== MYLK3 – Myosin light chain kinase 3 in Sus scrofa ==

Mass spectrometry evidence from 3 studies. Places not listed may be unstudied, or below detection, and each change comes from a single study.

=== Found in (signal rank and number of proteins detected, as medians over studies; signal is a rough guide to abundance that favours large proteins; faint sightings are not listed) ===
- heart — no. 1000 of 2400 (1 study)
- heart — no. 900 of 1400 (1 study)
- heart left ventricle — no. 1800 of 3500 (1 study)